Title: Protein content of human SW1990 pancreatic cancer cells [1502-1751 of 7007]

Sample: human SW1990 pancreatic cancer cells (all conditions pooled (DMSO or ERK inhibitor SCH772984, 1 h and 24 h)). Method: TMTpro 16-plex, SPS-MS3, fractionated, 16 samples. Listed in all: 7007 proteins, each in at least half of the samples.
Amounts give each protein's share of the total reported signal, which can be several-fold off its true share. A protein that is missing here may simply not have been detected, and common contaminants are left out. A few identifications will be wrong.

• RPL11 – Large ribosomal subunit protein uL5 [P62913] | 100 ppm
• DDX39A – ATP-dependent RNA helicase DDX39A [O00148] | 100 ppm
• GBE1 – 1,4-alpha-glucan-branching enzyme [Q04446] | 100 ppm
• PPP3CA – Protein phosphatase 3 catalytic subunit alpha [Q08209] | 100 ppm
• STK24 – Serine/threonine-protein kinase 24 [Q9Y6E0] | 100 ppm
• CSRP1 – Cysteine and glycine-rich protein 1 [P21291] | 100 ppm
• POLR1A – DNA-directed RNA polymerase I subunit RPA1 [O95602] | 100 ppm
• ACBD3 – Golgi resident protein GCP60 [Q9H3P7] | 100 ppm
• GPS1 – COP9 signalosome complex subunit 1 [Q13098] | 100 ppm
• CLUH – Clustered mitochondria protein homolog [O75153] | 100 ppm
• SARG – Specifically androgen-regulated gene protein [Q9BW04] | 100 ppm
• ZC3H15 – Zinc finger CCCH domain-containing protein 15 [Q8WU90] | 100 ppm
• FAM50A – Protein FAM50A [Q14320] | 100 ppm
• MAP2 – Microtubule-associated protein 2 [P11137] | 100 ppm
• PSIP1 – PC4 and SFRS1-interacting protein [O75475] | 100 ppm
• TUBB3 – Tubulin beta-3 chain [Q13509] | 100 ppm
• FKBP15 – FK506-binding protein 15 [Q5T1M5] | 100 ppm
• GGCT – Gamma-glutamylcyclotransferase [O75223] | 100 ppm
• MAGOHB – Protein mago nashi homolog 2 [Q96A72] | 100 ppm
• PICALM – Phosphatidylinositol-binding clathrin assembly protein [Q13492] | 100 ppm
• XPNPEP1 – Xaa-Pro aminopeptidase 1 [Q9NQW7] | 100 ppm
• TMEM43 – Transmembrane protein 43 [Q9BTV4] | 100 ppm
• INTS1 – Integrator complex subunit 1 [Q8N201] | 100 ppm
• GNE – Bifunctional UDP-N-acetylglucosamine 2-epimerase/N-acetylmannosamine kinase [Q9Y223] | 100 ppm
• CSNK1A1/CSNK1A1L – Casein kinase I isoform alpha [P48729] | 100 ppm
• DFFA – DNA fragmentation factor subunit alpha [O00273] | 100 ppm
• CSNK2A1/CSNK2A3 – Casein kinase II subunit alpha [P68400] | 100 ppm
• COPE – Coatomer subunit epsilon [O14579] | 100 ppm
• NOL10 – Nucleolar protein 10 [Q9BSC4] | 100 ppm
• DERA – Deoxyribose-phosphate aldolase [Q9Y315] | 100 ppm
• SPCS2 – Signal peptidase complex subunit 2 [Q15005] | 100 ppm
• MDC1 – Mediator of DNA damage checkpoint protein 1 [Q14676] | 100 ppm
• TXNDC9 – Thioredoxin domain-containing protein 9 [O14530] | 100 ppm
• WASHC4 – WASH complex subunit 4 [Q2M389] | 100 ppm
• CUL5 – Cullin-5 [Q93034] | 99 ppm
• PPFIBP1 – Liprin-beta-1 [Q86W92] | 99 ppm
• DNAAF5 – Dynein axonemal assembly factor 5 [Q86Y56] | 99 ppm
• POFUT1 – GDP-fucose protein O-fucosyltransferase 1 [Q9H488] | 99 ppm
• PPP1R7 – Protein phosphatase 1 regulatory subunit 7 [Q15435] | 99 ppm
• HEG1 – Protein HEG homolog 1 [Q9ULI3] | 99 ppm
• ITCH – E3 ubiquitin-protein ligase Itchy homolog [Q96J02] | 99 ppm
• MYG1 – MYG1 exonuclease [Q9HB07] | 98 ppm
• MTAP – S-methyl-5'-thioadenosine phosphorylase [Q13126] | 98 ppm
• URI1 – Unconventional prefoldin RPB5 interactor 1 [O94763] | 98 ppm
• SAFB2 – Scaffold attachment factor B2 [Q14151] | 98 ppm
• NOSIP – Nitric oxide synthase-interacting protein [Q9Y314] | 98 ppm
• CPD – Carboxypeptidase D [O75976] | 98 ppm
• STS – Steryl-sulfatase [P08842] | 98 ppm
• THUMPD1 – THUMP domain-containing protein 1 [Q9NXG2] | 98 ppm
• TBL3 – Transducin beta-like protein 3 [Q12788] | 98 ppm
• AGRN – Agrin [O00468] | 98 ppm
• COPS5 – COP9 signalosome complex subunit 5 [Q92905] | 98 ppm
• PARP4 – Protein mono-ADP-ribosyltransferase PARP4 [Q9UKK3] | 98 ppm
• CD9 – CD9 antigen [P21926] | 98 ppm
• PSMB4 – Proteasome subunit beta type-4 [P28070] | 98 ppm
• TP53I3 – Quinone oxidoreductase PIG3 [Q53FA7] | 98 ppm
• SCRIB – Protein scribble homolog [Q14160] | 98 ppm
• DNAJC13 – DnaJ homolog subfamily C member 13 [O75165] | 98 ppm
• RCN2 – Reticulocalbin-2 [Q14257] | 97 ppm
• ESYT2 – Extended synaptotagmin-2 [A0FGR8] | 97 ppm
• CTNNBL1 – Beta-catenin-like protein 1 [Q8WYA6] | 97 ppm
• CPSF3 – Cleavage and polyadenylation specificity factor subunit 3 [Q9UKF6] | 97 ppm
• PBRM1 – Protein polybromo-1 [Q86U86] | 97 ppm
• EMD – Emerin [P50402] | 97 ppm
• DNAJB11 – DnaJ homolog subfamily B member 11 [Q9UBS4] | 97 ppm
• SYNPO – Synaptopodin [Q8N3V7] | 97 ppm
• DIABLO – Diablo IAP-binding mitochondrial protein [Q9NR28] | 97 ppm
• RAB6A – Ras-related protein Rab-6A [P20340] | 97 ppm
• EBNA1BP2 – Probable rRNA-processing protein EBP2 [Q99848] | 97 ppm
• PLOD1 – Procollagen-lysine,2-oxoglutarate 5-dioxygenase 1 [Q02809] | 97 ppm
• LRPAP1 – Alpha-2-macroglobulin receptor-associated protein [P30533] | 97 ppm
• PPWD1 – Peptidylprolyl isomerase domain and WD repeat-containing protein 1 [Q96BP3] | 97 ppm
• RPL38 – Large ribosomal subunit protein eL38 [P63173] | 97 ppm
• CTBP1 – C-terminal-binding protein 1 [Q13363] | 96 ppm
• VAMP8 – Vesicle-associated membrane protein 8 [Q9BV40] | 96 ppm
• NDUFA5 – NADH dehydrogenase [ubiquinone] 1 alpha subcomplex subunit 5 [Q16718] | 96 ppm
• RPL36 – Large ribosomal subunit protein eL36 [Q9Y3U8] | 96 ppm
• SLC25A11 – Mitochondrial 2-oxoglutarate/malate carrier protein [Q02978] | 96 ppm
• NDUFB6 – NADH dehydrogenase [ubiquinone] 1 beta subcomplex subunit 6 [O95139] | 96 ppm
• BSG – Basigin [P35613] | 96 ppm
• CDC42BPB – Serine/threonine-protein kinase MRCK beta [Q9Y5S2] | 96 ppm
• ALDH18A1 – Delta-1-pyrroline-5-carboxylate synthase [P54886] | 96 ppm
• PAPSS1 – Bifunctional 3'-phosphoadenosine 5'-phosphosulfate synthase 1 [O43252] | 96 ppm
• DNAJC2 – DnaJ homolog subfamily C member 2 [Q99543] | 96 ppm
• FKBP9 – Peptidyl-prolyl cis-trans isomerase FKBP9 [O95302] | 96 ppm
• CLTB – Clathrin light chain B [P09497] | 96 ppm
• RB1 – Retinoblastoma-associated protein [P06400] | 95 ppm
• EML4 – Echinoderm microtubule-associated protein-like 4 [Q9HC35] | 95 ppm
• SEC62 – Translocation protein SEC62 [Q99442] | 95 ppm
• SRPRB – Signal recognition particle receptor subunit beta [Q9Y5M8] | 95 ppm
• EPHX1 – Epoxide hydrolase 1 [P07099] | 95 ppm
• NCLN – BOS complex subunit NCLN [Q969V3] | 95 ppm
• ADI1 – Acireductone dioxygenase [Q9BV57] | 95 ppm
• CCDC120 – Coiled-coil domain-containing protein 120 [Q96HB5] | 95 ppm
• DOCK9 – Dedicator of cytokinesis protein 9 [Q9BZ29] | 95 ppm
• STUB1 – E3 ubiquitin-protein ligase CHIP [Q9UNE7] | 95 ppm
• GCC2 – GRIP and coiled-coil domain-containing protein 2 [Q8IWJ2] | 95 ppm
• SCAF11 – Protein SCAF11 [Q99590] | 95 ppm
• ASCC3 – Activating signal cointegrator 1 complex subunit 3 [Q8N3C0] | 95 ppm
• AIMP2 – Aminoacyl tRNA synthase complex-interacting multifunctional protein 2 [Q13155] | 95 ppm
• PMM2 – Phosphomannomutase 2 [O15305] | 94 ppm
• OXSR1 – Serine/threonine-protein kinase OSR1 [O95747] | 94 ppm
• DHX30 – ATP-dependent RNA helicase DHX30 [Q7L2E3] | 94 ppm
• UBE2E2 – Ubiquitin-conjugating enzyme E2 E2 [Q96LR5] | 94 ppm
• MCTS1 – Malignant T-cell-amplified sequence 1 [Q9ULC4] | 94 ppm
• GOLGA4 – Golgin subfamily A member 4 [Q13439] | 94 ppm
• FDXR – NADPH:adrenodoxin oxidoreductase, mitochondrial [P22570] | 94 ppm
• WASHC5 – WASH complex subunit 5 [Q12768] | 94 ppm
• BICD2 – Protein bicaudal D homolog 2 [Q8TD16] | 94 ppm
• RBM10 – RNA-binding protein 10 [P98175] | 94 ppm
• EHBP1L1 – EH domain-binding protein 1-like protein 1 [Q8N3D4] | 93 ppm
• APIP – Methylthioribulose-1-phosphate dehydratase [Q96GX9] | 93 ppm
• DGKA – Diacylglycerol kinase alpha [P23743] | 93 ppm
• NCBP1 – Nuclear cap-binding protein subunit 1 [Q09161] | 93 ppm
• EIF2B1 – Translation initiation factor eIF2B subunit alpha [Q14232] | 93 ppm
• COLGALT1 – Procollagen galactosyltransferase 1 [Q8NBJ5] | 93 ppm
• FKBP11 – Peptidyl-prolyl cis-trans isomerase FKBP11 [Q9NYL4] | 93 ppm
• POLD3 – DNA polymerase delta subunit 3 [Q15054] | 92 ppm
• FLOT2 – Flotillin-2 [Q14254] | 92 ppm
• CTSB – Cathepsin B [P07858] | 92 ppm
• KIF14 – Kinesin-like protein KIF14 [Q15058] | 92 ppm
• ITPK1 – Inositol-tetrakisphosphate 1-kinase [Q13572] | 92 ppm
• FHL1 – Four and a half LIM domains protein 1 [Q13642] | 92 ppm
• FMR1 – Fragile X messenger ribonucleoprotein 1 [Q06787] | 92 ppm
• UBE2M – NEDD8-conjugating enzyme Ubc12 [P61081] | 92 ppm
• PAWR – PRKC apoptosis WT1 regulator protein [Q96IZ0] | 92 ppm
• RPS6KA3 – Ribosomal protein S6 kinase alpha-3 [P51812] | 92 ppm
• CNP – 2',3'-cyclic-nucleotide 3'-phosphodiesterase [P09543] | 92 ppm
• NUP37 – Nucleoporin Nup37 [Q8NFH4] | 92 ppm
• BTF3L4 – Transcription factor BTF3 homolog 4 [Q96K17] | 92 ppm
• DHX29 – ATP-dependent RNA helicase DHX29 [Q7Z478] | 92 ppm
• UBR7 – Putative E3 ubiquitin-protein ligase UBR7 [Q8N806] | 91 ppm
• RNF40 – E3 ubiquitin-protein ligase BRE1B [O75150] | 91 ppm
• NEMF – Ribosome quality control complex subunit NEMF [O60524] | 91 ppm
• EXOC5 – Exocyst complex component 5 [O00471] | 91 ppm
• PPP4R3A – Serine/threonine-protein phosphatase 4 regulatory subunit 3A [Q6IN85] | 91 ppm
• VPS4A – Vacuolar protein sorting-associated protein 4A [Q9UN37] | 91 ppm
• CNDP2 – Cytosolic non-specific dipeptidase [Q96KP4] | 91 ppm
• OXA1L – Mitochondrial inner membrane protein OXA1L [Q15070] | 91 ppm
• POLD1 – DNA polymerase delta catalytic subunit [P28340] | 91 ppm
• ITSN1 – Intersectin-1 [Q15811] | 91 ppm
• DDX56 – Probable ATP-dependent RNA helicase DDX56 [Q9NY93] | 91 ppm
• RPL37A – Large ribosomal subunit protein eL43 [P61513] | 90 ppm
• AKAP9 – A-kinase anchor protein 9 [Q99996] | 90 ppm
• STAM2 – Signal transducing adapter molecule 2 [O75886] | 90 ppm
• PAFAH1B1 – Platelet-activating factor acetylhydrolase IB subunit beta [P43034] | 90 ppm
• UTP20 – Small subunit processome component 20 homolog [O75691] | 90 ppm
• RAB18 – Ras-related protein Rab-18 [Q9NP72] | 90 ppm
• HCLS1 – Hematopoietic lineage cell-specific protein [P14317] | 89 ppm
• NF1 – Neurofibromin [P21359] | 89 ppm
• BRIX1 – Ribosome biogenesis protein BRX1 homolog [Q8TDN6] | 89 ppm
• PRPF3 – U4/U6 small nuclear ribonucleoprotein Prp3 [O43395] | 89 ppm
• DNAJC10 – DnaJ homolog subfamily C member 10 [Q8IXB1] | 89 ppm
• HSPG2 – Basement membrane-specific heparan sulfate proteoglycan core protein [P98160] | 89 ppm
• STK4 – Serine/threonine-protein kinase 4 [Q13043] | 89 ppm
• SNCG – Gamma-synuclein [O76070] | 89 ppm
• CDCA3 – Cell division cycle-associated protein 3 [Q99618] | 89 ppm
• UHRF1 – E3 ubiquitin-protein ligase UHRF1 [Q96T88] | 89 ppm
• WDR12 – Ribosome biogenesis protein WDR12 [Q9GZL7] | 89 ppm
• GPX8 – Probable glutathione peroxidase 8 [Q8TED1] | 89 ppm
• ZRANB2 – Zinc finger Ran-binding domain-containing protein 2 [O95218] | 89 ppm
• PITPNA – Phosphatidylinositol transfer protein alpha isoform [Q00169] | 89 ppm
• SNRPA1 – U2 small nuclear ribonucleoprotein A' [P09661] | 89 ppm
• RPS15 – Small ribosomal subunit protein uS19 [P62841] | 89 ppm
• TIGAR – Fructose-2,6-bisphosphatase TIGAR [Q9NQ88] | 89 ppm
• ACAP2 – Arf-GAP with coiled-coil, ANK repeat and PH domain-containing protein 2 [Q15057] | 89 ppm
• PEPD – Xaa-Pro dipeptidase [P12955] | 89 ppm
• MTOR – Serine/threonine-protein kinase mTOR [P42345] | 88 ppm
• RAB5A – Ras-related protein Rab-5A [P20339] | 88 ppm
• ANKHD1 – Ankyrin repeat and KH domain-containing protein 1 [Q8IWZ3] | 88 ppm
• MSLN – Mesothelin [Q13421] | 88 ppm
• MYO9B – Unconventional myosin-IXb [Q13459] | 88 ppm
• REEP5 – Receptor expression-enhancing protein 5 [Q00765] | 88 ppm
• ERAP1 – Endoplasmic reticulum aminopeptidase 1 [Q9NZ08] | 88 ppm
• DNAJA3 – DnaJ homolog subfamily A member 3, mitochondrial [Q96EY1] | 88 ppm
• SNAP23 – Synaptosomal-associated protein 23 [O00161] | 88 ppm
• NAGK – N-acetyl-D-glucosamine kinase [Q9UJ70] | 88 ppm
• PPP1R2/PPP1R2B – Protein phosphatase inhibitor 2 [P41236] | 88 ppm
• ARHGEF10 – Rho guanine nucleotide exchange factor 10 [O15013] | 88 ppm
• MEAK7 – MTOR-associated protein MEAK7 [Q6P9B6] | 88 ppm
• SEC22B – Vesicle-trafficking protein SEC22b [O75396] | 88 ppm
• ZNFX1 – NFX1-type zinc finger-containing protein 1 [Q9P2E3] | 88 ppm
• CAPNS1 – Calpain small subunit 1 [P04632] | 88 ppm
• STRN4 – Striatin-4 [Q9NRL3] | 87 ppm
• TRIR – Telomerase RNA component interacting RNase [Q9BQ61] | 87 ppm
• POP1 – Ribonucleases P/MRP protein subunit POP1 [Q99575] | 87 ppm
• ANPEP – Aminopeptidase N [P15144] | 87 ppm
• SPATS2 – Spermatogenesis-associated serine-rich protein 2 [Q86XZ4] | 87 ppm
• NDUFB5 – NADH dehydrogenase [ubiquinone] 1 beta subcomplex subunit 5, mitochondrial [O43674] | 87 ppm
• CMAS – N-acylneuraminate cytidylyltransferase [Q8NFW8] | 87 ppm
• RPL22 – Large ribosomal subunit protein eL22 [P35268] | 87 ppm
• FHL2 – Four and a half LIM domains protein 2 [Q14192] | 87 ppm
• ACADM – Medium-chain specific acyl-CoA dehydrogenase, mitochondrial [P11310] | 87 ppm
• NBN – Nibrin [O60934] | 87 ppm
• AASDHPPT – L-aminoadipate-semialdehyde dehydrogenase-phosphopantetheinyl transferase [Q9NRN7] | 87 ppm
• PPP3R1 – Calcineurin subunit B type 1 [P63098] | 87 ppm
• GOLGA5 – Golgin subfamily A member 5 [Q8TBA6] | 86 ppm
• NDUFS3 – NADH dehydrogenase [ubiquinone] iron-sulfur protein 3, mitochondrial [O75489] | 86 ppm
• PLRG1 – Pleiotropic regulator 1 [O43660] | 86 ppm
• KIFC1 – Kinesin-like protein KIFC1 [Q9BW19] | 86 ppm
• TIMM44 – Mitochondrial import inner membrane translocase subunit TIM44 [O43615] | 86 ppm
• MECP2 – Methyl-CpG-binding protein 2 [P51608] | 86 ppm
• RPF2 – Ribosome production factor 2 homolog [Q9H7B2] | 86 ppm
• PSMD8 – 26S proteasome non-ATPase regulatory subunit 8 [P48556] | 86 ppm
• PDCD6 – Programmed cell death protein 6 [O75340] | 86 ppm
• SH3GLB1 – Endophilin-B1 [Q9Y371] | 86 ppm
• MCCC2 – Methylcrotonoyl-CoA carboxylase beta chain, mitochondrial [Q9HCC0] | 86 ppm
• CCNB1 – G2/mitotic-specific cyclin-B1 [P14635] | 86 ppm
• SNRNP40 – U5 small nuclear ribonucleoprotein 40 kDa protein [Q96DI7] | 86 ppm
• PSME4 – Proteasome activator complex subunit 4 [Q14997] | 85 ppm
• SNTB2 – Beta-2-syntrophin [Q13425] | 85 ppm
• CSNK2A2 – Casein kinase II subunit alpha' [P19784] | 85 ppm
• GSTK1 – Glutathione S-transferase kappa 1 [Q9Y2Q3] | 85 ppm
• BCAS2 – Pre-mRNA-splicing factor SPF27 [O75934] | 85 ppm
• CPSF2 – Cleavage and polyadenylation specificity factor subunit 2 [Q9P2I0] | 85 ppm
• DNMBP – Dynamin-binding protein [Q6XZF7] | 85 ppm
• PAFAH1B3 – Platelet-activating factor acetylhydrolase IB subunit alpha1 [Q15102] | 85 ppm
• TBCE – Tubulin-specific chaperone E [Q15813] | 84 ppm
• DHX16 – Pre-mRNA-splicing factor ATP-dependent RNA helicase DHX16 [O60231] | 84 ppm
• UTP14A – U3 small nucleolar RNA-associated protein 14 homolog A [Q9BVJ6] | 84 ppm
• LSM4 – U6 snRNA-associated Sm-like protein LSm4 [Q9Y4Z0] | 84 ppm
• MRPS27 – Small ribosomal subunit protein mS27 [Q92552] | 84 ppm
• GPX1 – Glutathione peroxidase 1 [P07203] | 84 ppm
• LPCAT2 – Lysophosphatidylcholine acyltransferase 2 [Q7L5N7] | 84 ppm
• WDR36 – WD repeat-containing protein 36 [Q8NI36] | 84 ppm
• HADH – Hydroxyacyl-coenzyme A dehydrogenase, mitochondrial [Q16836] | 84 ppm
• LENG8 – Leukocyte receptor cluster member 8 [Q96PV6] | 84 ppm
• SDF4 – 45 kDa calcium-binding protein [Q9BRK5] | 84 ppm
• FKBP2 – Peptidyl-prolyl cis-trans isomerase FKBP2 [P26885] | 83 ppm
• GATAD2A – Transcriptional repressor p66-alpha [Q86YP4] | 83 ppm
• FNDC3A – Fibronectin type-III domain-containing protein 3A [Q9Y2H6] | 83 ppm
• RNF20 – E3 ubiquitin-protein ligase BRE1A [Q5VTR2] | 83 ppm
• ENOPH1 – Enolase-phosphatase E1 [Q9UHY7] | 83 ppm
• GMPPA – Mannose-1-phosphate guanylyltransferase regulatory subunit alpha [Q96IJ6] | 83 ppm
• PHPT1 – 14 kDa phosphohistidine phosphatase [Q9NRX4] | 83 ppm
• SMG1 – Serine/threonine-protein kinase SMG1 [Q96Q15] | 83 ppm
• DIAPH3 – Protein diaphanous homolog 3 [Q9NSV4] | 83 ppm
• CDK2 – Cyclin-dependent kinase 2 [P24941] | 83 ppm
• FDPS – Farnesyl pyrophosphate synthase [P14324] | 83 ppm
• SPTLC1 – Serine palmitoyltransferase 1 [O15269] | 83 ppm
• CRABP2 – Cellular retinoic acid-binding protein 2 [P29373] | 83 ppm
• UBQLN1 – Ubiquilin-1 [Q9UMX0] | 83 ppm
• MYCBP2 – E3 ubiquitin-protein ligase MYCBP2 [O75592] | 83 ppm
• CBX3 – Chromobox protein homolog 3 [Q13185] | 82 ppm
• GNL3 – Guanine nucleotide-binding protein-like 3 [Q9BVP2] | 82 ppm
• NFKB1 – Nuclear factor NF-kappa-B p105 subunit [P19838] | 82 ppm
• PPP1R9B – Neurabin-2 [Q96SB3] | 82 ppm
• CLASP1 – CLIP-associating protein 1 [Q7Z460] | 82 ppm
• HDGFL2 – Hepatoma-derived growth factor-related protein 2 [Q7Z4V5] | 82 ppm
• PLOD2 – Procollagen-lysine,2-oxoglutarate 5-dioxygenase 2 [O00469] | 82 ppm